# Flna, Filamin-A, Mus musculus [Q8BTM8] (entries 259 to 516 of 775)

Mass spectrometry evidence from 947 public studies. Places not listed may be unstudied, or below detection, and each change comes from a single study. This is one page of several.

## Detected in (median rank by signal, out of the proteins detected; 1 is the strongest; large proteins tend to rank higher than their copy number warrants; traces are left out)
- mammary xenograft tumor (Homo sapiens with Mus musculus): rank 520 of 8100 (1 study)
- cortical neurons: rank 420 of 5200 (8 studies, middle half 280 to 1200)
- Y1 cells: rank 340 of 3400 (1 study)
- heart: rank 350 of 3400 (38 studies, middle half 210 to 620)
- heart left ventricle: rank 330 of 2900 (7 studies, 97 to 680)
- blastocyst: rank 410 of 4400 (3 studies, 400 to 1300)
- thalamus: rank 620 of 8800 (1 study)
- sperm: rank 430 of 4200 (3 studies, 400 to 1100)
- type II pneumocytes: rank 270 of 1600 (1 study)
- medial prefrontal cortex: rank 330 of 2400 (1 study)
- adipose tissue: rank 560 of 6500 (1 study)
- plantaris muscle: rank 120 of 300 (1 study)
- Hoxb8 progenitor cells: rank 490 of 4800 (1 study)
- J774A.1 cells (Mus musculus with Mycobacterium smegmatis): rank 150 of 430 (1 study)
- heart infarct border zone: rank 430 of 2900 (1 study)
- muscle-tendon junction: rank 460 of 3400 (1 study)
- urine: rank 200 of 610 (4 studies, 120 to 710)
- cornea (Mus musculus with Homo sapiens): rank 240 of 830 (1 study)
- saliva: rank 440 of 2700 (1 study)
- right ventricle: rank 580 of 4800 (4 studies, 220 to 900)
- prefrontal cortex: rank 630 of 5600 (4 studies, 380 to 1200)
- left ventricle: rank 590 of 4700 (6 studies, 220 to 1100)
- lacrimal gland: rank 330 of 1500 (1 study)
- blood serum: rank 250 of 790 (2 studies, 150 to 350)
- skeletal muscle: rank 510 of 3300 (15 studies, middle half 210 to 650)
- hematopoietic progenitor cells: rank 740 of 6600 (1 study)
- full-grown oocytes: rank 510 of 3200 (2 studies, 170 to 860)
- ascites: rank 360 of 1500 (2 studies, 330 to 380)
- bone marrow stromal cells: rank 270 of 800 (1 study)
- intestinal organoids: rank 660 of 4600 (3 studies, 100 to 1100)
- pancreas: rank 820 of 7000 (3 studies, 32 to 1600)
- pre-B cells: rank 560 of 3000 (2 studies, 520 to 590)
- midbrain: rank 730 of 5100 (1 study)
- germinal vesicle oocytes: rank 650 of 3800 (2 studies, 490 to 810)
- gastrocnemius muscle: rank 550 of 2700 (5 studies, 350 to 700)
- soleus muscle: rank 640 of 3500 (6 studies, 150 to 1400)
- hippocampal neurons: rank 940 of 7300 (2 studies, 930 to 950)
- primary neurons: rank 790 of 5000 (2 studies, 100 to 1500)
- PMJ2-R cells: rank 210 of 370 (1 study)
- cornea: rank 350 of 1000 (2 studies, 260 to 450)
- intestinal juice: rank 220 of 360 (1 study)
- brown adipose tissue: rank 720 of 3800 (12 studies, middle half 560 to 840)
- skeletal muscle fibers: rank 480 of 1700 (2 studies, 50 to 900)
- hepatocytes: rank 960 of 6600 (3 studies, 100 to 1200)
- seminal vesicle: rank 280 of 560 (1 study)
- splenic red pulp macrophages: rank 950 of 6400 (1 study)
- intestinal epithelial cells: rank 1000 of 7300 (1 study)
- liver: rank 850 of 4900 (83 studies, middle half 520 to 1300)
- kidney tubules: rank 960 of 6100 (2 studies, 910 to 1000)
- neural retina: rank 970 of 6200 (2 studies, 470 to 1500)
- cardiomyocytes: rank 520 of 1800 (3 studies, 270 to 590)
- oocytes: rank 580 of 2000 (8 studies, middle half 260 to 860)
- inhibitory forebrain neurons: rank 800 of 3800 (1 study)
- pancreatic islets: rank 980 of 5700 (6 studies, 72 to 1800)
- 1-cell embryo: rank 660 of 2500 (1 study)
- embryonic heart ventricle: rank 300 of 500 (1 study)
- colonic mucus: rank 520 of 1500 (1 study)
- retina: rank 900 of 4500 (11 studies, middle half 710 to 1800)
- tibialis anterior muscle: rank 590 of 1900 (4 studies, 130 to 770)
- microglia: rank 990 of 5200 (9 studies, middle half 680 to 1100)
- blood plasma: rank 440 of 960 (5 studies, 240 to 920)
- feces (microbial community with Mus musculus): rank 390 of 750 (1 study)
- peripheral nerve: rank 780 of 2900 (1 study)
- Hepa 1-6 cells: rank 1100 of 6100 (2 studies, 260 to 2000)
- mini-oocytes: rank 1100 of 6000 (1 study)
- gonadal white adipose tissue: rank 480 of 1000 (1 study)
- embryo: rank 1100 of 5400 (2 studies, 67 to 2100)
- quadriceps muscle: rank 880 of 3100 (3 studies, 280 to 930)
- EpH4 cells: rank 680 of 1800 (1 study)
- cerebral cortex: rank 1100 of 4800 (14 studies, middle half 530 to 1600)
- colon tuft cells: rank 470 of 830 (1 study)
- mixed forebrain culture: rank 990 of 3300 (1 study)
- olfactory bulb: rank 1000 of 3600 (3 studies, 890 to 1300)
- activated T cells: rank 840 of 2300 (1 study)
- 2-cell embryo: rank 840 of 2200 (1 study)
- primary hepatocytes: rank 1200 of 4900 (2 studies, 920 to 1600)
- nucleus accumbens: rank 1300 of 5400 (1 study)
- brain: rank 1400 of 5700 (36 studies, middle half 460 to 1900)
- 8-cell embryo: rank 1100 of 3900 (2 studies, 740 to 1600)
- marginal zone B cells: rank 1300 of 4900 (1 study)
- splenic marginal zone B cells: rank 1300 of 4900 (1 study)
- triceps brachii muscle: rank 830 of 2000 (1 study)
- tear fluid: rank 670 of 1300 (2 studies, 420 to 930)
- hypothalamus: rank 1500 of 6200 (6 studies, 960 to 2300)
- cortical GFP-negative cells: rank 1200 of 3900 (2 studies, 540 to 1900)
- striatum: rank 1400 of 5700 (7 studies, 430 to 2900)
- small intestine epithelium: rank 1300 of 4200 (2 studies, 680 to 1900)
- hippocampus: rank 1300 of 4500 (35 studies, middle half 910 to 2000)
- frontal cortex: rank 1500 of 5400 (2 studies, 1200 to 1800)
- ventral tegmental area: rank 1200 of 3200 (1 study)
- MIN6 cells: rank 1600 of 5600 (2 studies, 760 to 2400)
- ventral mesencephalon: rank 820 of 1500 (1 study)
- BMA3.1A7 cells: rank 1600 of 5500 (1 study)
- 4-cell embryo: rank 1300 of 3600 (2 studies, 830 to 1800)
- brainstem: rank 1600 of 5000 (2 studies, 1400 to 1800)
- cecal contents (microbial community with Mus musculus): rank 960 of 1800 (1 study)
- morula: rank 1500 of 4300 (2 studies)
- cerebellum: rank 1400 of 3600 (11 studies, middle half 960 to 1700)
- cerebrospinal fluid: rank 1100 of 2000 (2 studies, 670 to 1400)
- Purkinje cells: rank 1200 of 2600 (1 study)
- spinal cord: rank 1500 of 3400 (4 studies, 750 to 2000)
- dentate gyrus: rank 1600 of 3800 (2 studies, 870 to 2400)
- MII oocytes: rank 2000 of 5200 (3 studies, 620 to 2600)
- oocytes and preimplantation embryos: rank 1400 of 2600 (1 study)
- late 1-cell embryo: rank 2000 of 5200 (2 studies, 1800 to 2200)
- corpus callosum: rank 2000 of 5100 (2 studies, 1400 to 2700)
- late 2-cell embryo: rank 2100 of 5200 (2 studies, 1700 to 2500)
- round spermatids: rank 2500 of 6100 (2 studies, 1400 to 3600)
- hippocampal graft (Homo sapiens with Mus musculus): rank 2800 of 7600 (1 study)
- rectus femoris muscle: rank 1800 of 2700 (1 study)
- MutuDC cells: rank 2700 of 6400 (1 study)
- cortex: rank 2500 of 5400 (2 studies, 2100 to 2900)

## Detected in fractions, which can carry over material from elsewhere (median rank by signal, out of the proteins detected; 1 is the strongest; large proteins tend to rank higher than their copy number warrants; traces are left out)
- T-cell blasts, exosomes: rank 2 of 3100 (1 study)
- embryonic fibroblasts, chromatin gradient fraction 5: rank 1 of 570 (1 study)
- spleen, integral membranes: rank 2 of 2200 (1 study)
- urinary bladder, integral membranes: rank 2 of 1800 (1 study)
- T-cell blasts, T-cell immunological synaptosomes: rank 3 of 3300 (1 study)
- epiblast stem cells, chromatin: rank 6 of 4000 (1 study)
- astrocytes, culture medium: rank 7 of 3400 (1 study)
- embryonic fibroblasts, chromatin gradient fraction 4: rank 6 of 1900 (1 study)
- small intestine, extracellular vesicles: rank 5 of 900 (1 study)
- dermal microvascular endothelial cells, extracellular vesicles: rank 11 of 3300 (1 study)
- 9091 pancreatic cancer cells, culture medium: rank 10 of 2700 (1 study)
- 4T1 cells, extracellular vesicles: rank 7 of 1100 (1 study)
- SCLC cells, extracellular vesicles: rank 11 of 2300 (1 study)
- C2C12 cells, cytoplasm: rank 20 of 6900 (1 study)
- bone marrow, cytoplasm: rank 21 of 7300 (1 study)
- lung, integral membranes: rank 13 of 2200 (1 study)
- prostate dorsolateral lobe, extracellular matrix: rank 10 of 1200 (1 study)
- pancreatic ductal adenocarcinoma cells, integrin adhesion complexes: rank 6 of 420 (1 study)
- lung, insoluble fraction: rank 15 of 2000 (1 study)
- pancreas, soluble fraction: rank 22 of 4000 (1 study)
- T cells, extracellular vesicles: rank 9 of 620 (1 study)
- MH-S cells, extracellular vesicles: rank 24 of 4300 (1 study)
- macrophages, ribosomes: rank 14 of 1400 (1 study)
- iKras PDAC cells, OOPS organic phase: rank 19 of 2600 (1 study)
- embryonic fibroblasts, membranes: rank 23 of 3700 (1 study)
- pancreatic cancer cell lines, culture medium: rank 11 of 650 (1 study)
- lung, soluble fraction: rank 19 of 1900 (1 study)
- primary myoblasts, cytoplasm: rank 29 of 3800 (1 study)
- embryonic fibroblasts, cytoplasm: rank 21 of 2000 (1 study)
- iKras PDAC cells, RNA-bound proteins (OOPS interface): rank 22 of 2200 (1 study)
- pancreatic cancer cells, culture medium: rank 27 of 2800 (1 study)
- lung, nuclear extract: rank 46 of 7400 (1 study)
- fibroblasts, culture medium: rank 24 of 1900 (2 studies, 23 to 24)
- 8661 pancreatic cancer cells, culture medium: rank 29 of 2600 (1 study)
- early differentiated embryonic stem cells, chromatin: rank 37 of 4200 (1 study)
- bone marrow-derived macrophages, extracellular vesicles: rank 18 of 830 (1 study)
- bone marrow-derived macrophages, culture medium: rank 22 of 1200 (1 study)
- intestine, integral membranes: rank 28 of 1900 (1 study)
- pancreatic cancer cells, cell surface: rank 16 of 590 (1 study)
- TKE2 cells, extracellular vesicles: rank 24 of 1200 (1 study)
- bone marrow neutrophils, neutrophil extracellular traps: rank 52 of 4600 (1 study)
- bone marrow c-Kit+ cells, culture medium: rank 25 of 1000 (1 study)
- brain endothelial cells, culture medium: rank 35 of 2000 (1 study)
- C2C12 myotubes, culture medium: rank 29 of 1200 (1 study)
- hepatocytes, culture medium: rank 32 of 1400 (1 study)
- E0771 LM2 cells, plasma membrane: rank 51 of 3300 (1 study)
- bone marrow neutrophils, neutrophil extracellular traps (Mus musculus with SFTS virus): rank 59 of 4200 (1 study)
- GT1-7 cells, mitochondria: rank 58 of 3400 (1 study)
- 4T1 cells, big extracellular vesicles: rank 25 of 620 (1 study)
- gonadal white adipocytes, culture medium: rank 86 of 6900 (1 study)
- pancreatic stellate cells, culture medium: rank 17 of 260 (1 study)
- heart, integral membranes: rank 36 of 1100 (1 study)
- 4T1 cells, microvesicles: rank 24 of 460 (1 study)
- C2C12 cells, extracellular vesicles: rank 26 of 540 (1 study)
- RAW264.7 cells, phagosomes: rank 61 of 2800 (1 study)
- mouse embryonic fibroblasts, extracellular vesicles: rank 27 of 380 (1 study)
- bone marrow, membranes: rank 130 of 8500 (1 study)
- pancreas, extracellular matrix-enriched fraction: rank 49 of 1200 (1 study)
- GT1-7 cells, light organelle pellet: rank 84 of 3500 (1 study)
- small intestinal epithelial cells, membranes: rank 120 of 6400 (1 study)
- embryonic stem cells, cytosol: rank 87 of 3300 (1 study)
- reprogrammed hepatocytes, culture medium: rank 62 of 1700 (1 study)
- B16-F1 cells, extracellular vesicles: rank 59 of 1500 (1 study)
- embryonic fibroblasts, chromatin gradient fraction 2: rank 68 of 1900 (1 study)
- AML12 cells, extracellular vesicles: rank 24 of 240 (1 study)
- cortical cultures, culture medium (Mus musculus with Human alphaherpesvirus 1): rank 89 of 2600 (1 study)
- MC3T3-E1 cells, matrix vesicles: rank 71 of 1600 (1 study)
- blood plasma, extracellular vesicles (Mus musculus with Homo sapiens with Plasmodium vivax): rank 29 of 250 (1 study)
- blood serum, extracellular vesicles (Mus musculus with Leishmania infantum): rank 31 of 280 (1 study)
- embryonic stem cells, nucleus: rank 120 of 4200 (3 studies, 42 to 320)
- Tm1 cells, culture medium: rank 59 of 940 (1 study)
- C2C12 cells, nucleus: rank 150 of 5800 (1 study)
- dermal fibroblasts, culture medium: rank 45 of 510 (3 studies, 14 to 130)
- cortical cultures, culture medium: rank 110 of 2500 (1 study)
- cytotoxic T cells, extracellular vesicles: rank 71 of 1100 (2 studies, 35 to 110)
- B16-F1R2 cells, extracellular vesicles: rank 86 of 1500 (1 study)
- bone marrow-derived dendritic cells, phagosomes: rank 100 of 2300 (1 study)
- Melan-a cells, culture medium: rank 65 of 850 (1 study)
- small intestinal epithelial cells, cytosol: rank 160 of 4900 (1 study)
- 3T3-J2 fibroblasts, culture medium: rank 74 of 1100 (1 study)
- hepatic stellate cells, membranes: rank 140 of 3900 (1 study)
- embryonic fibroblasts, culture medium: rank 110 of 2300 (2 studies, 89 to 130)
- MC3T3-E1 osteoblasts, extracellular vesicles: rank 62 of 650 (1 study)
- lung, extracellular vesicles: rank 120 of 2600 (1 study)
- Melan-A cells, extracellular vesicles: rank 72 of 830 (1 study)
- embryonic fibroblasts, cell surface: rank 79 of 970 (2 studies, 6 to 150)
- kidney, extracted fraction: rank 120 of 2300 (1 study)
- embryonic stem cells, nuclear extract: rank 150 of 3200 (2 studies, 17 to 280)
- hepatic stellate cells, cytosol: rank 150 of 3100 (1 study)
- spleen macrophages, culture medium: rank 45 of 280 (1 study)
- mesothelial cells, cytosol: rank 180 of 4200 (1 study)
- brain endothelial cells, extracellular vesicles: rank 200 of 4900 (1 study)
- placenta, extracellular vesicles: rank 100 of 1200 (1 study)
- induced regulatory T cells, cell surface: rank 150 of 2400 (1 study)
- Renca cells, extracellular vesicles: rank 90 of 840 (1 study)
- HCA1 hepatocellular carcinoma cells, extracellular vesicles: rank 75 of 560 (1 study)
- heart left ventricle, soluble fraction: rank 200 of 3800 (1 study)
- tail tendon, high salt/SDS extract: rank 110 of 1100 (1 study)
- RAW264.7 osteoclast-like cells, extracellular vesicles: rank 83 of 610 (1 study)
- spinal cord, insoluble fraction: rank 220 of 3800 (1 study)
- tail tendon, soluble fraction: rank 180 of 2600 (1 study)
- cytotoxic T cells, culture medium: rank 120 of 1000 (1 study)
- lens, cytoskeleton: rank 53 of 200 (1 study)
- brain microvessels, microvascular fragments: rank 380 of 9100 (1 study)
- RAW264.7 cells, culture medium: rank 110 of 680 (1 study)
- bone marrow-derived macrophages, phagosomes: rank 190 of 2100 (1 study)
- skeletal muscle, insoluble fraction: rank 180 of 1800 (1 study)
- mesothelial cells, membranes: rank 340 of 6000 (1 study)
- B16-F10 cells, extracellular vesicles: rank 170 of 1400 (2 studies, 94 to 240)
- 67NR cells, extracellular vesicles: rank 100 of 510 (1 study)
- MIN6 cells, extracellular vesicles: rank 150 of 1100 (1 study)
- MC38 cells, culture medium: rank 200 of 1800 (1 study)
- cancer-associated fibroblasts, culture medium: rank 280 of 3400 (1 study)
- blood plasma, extracellular vesicles: rank 170 of 1200 (2 studies, 26 to 320)
- brain, extracellular vesicles: rank 300 of 3700 (1 study)
- kidney, nuclear extract: rank 420 of 7200 (1 study)
- splenic dendritic cells, plasma membrane: rank 180 of 1400 (1 study)
- mast cell intracellular traps, secretome: rank 110 of 440 (1 study)
- liver, post-nuclear supernatant: rank 320 of 3800 (1 study)
- frontal cortex, synaptosomes: rank 290 of 3000 (1 study)
- 4T1 cells, small extracellular vesicles: rank 310 of 3300 (2 studies, 73 to 540)
- liver, extracellular matrix: rank 290 of 2800 (1 study)
- embryonic stem cells, acid-extracted histones: rank 190 of 1200 (1 study)
- blood serum, depleted of abundant proteins: rank 150 of 780 (3 studies, 140 to 190)
- gastrocnemius muscle, soluble fraction: rank 360 of 4300 (1 study)
- neocortex, 80S ribosomes: rank 270 of 2200 (1 study)
- cerebral cortex, synaptoneurosomes: rank 550 of 8600 (1 study)
- embryonic stem cells, cell surface: rank 190 of 1000 (1 study)
- cultured cancer cell lines, extracellular vesicles: rank 230 of 1400 (1 study)
- K7M2 cells, extracellular vesicles: rank 170 of 700 (1 study)
- cortical neurons, membranes: rank 290 of 1900 (1 study)
- dental epithelium, nucleus: rank 310 of 2000 (1 study)
- heart, membranes: rank 440 of 3800 (2 studies, 97 to 780)
- kidney, integral membranes: rank 300 of 1700 (1 study)
- J774 macrophages, light membranes: rank 420 of 3100 (1 study)
- neocortex, polysomes: rank 370 of 2000 (1 study)
- heart, mitochondria: rank 420 of 2500 (2 studies, 25 to 820)
- embryonic stem cells, mitotic chromosomes: rank 510 of 3100 (1 study)
- stem cells, chromatin: rank 610 of 4300 (1 study)
- heart, decellularized extracellular matrix: rank 510 of 2600 (1 study)
- primary hepatocytes, culture medium: rank 530 of 2900 (1 study)
- Neuro-2a cells, soluble fraction: rank 360 of 1300 (1 study)
- embryonic stem cells, chromatin: rank 670 of 3900 (4 studies, 180 to 1200)
- pluripotent stem cells, chromatin: rank 810 of 5600 (1 study)
- Engelbreth-Holm-Swarm sarcoma, extracellular matrix: rank 440 of 1600 (1 study)
- brain and spinal cord, myelin: rank 760 of 4400 (1 study)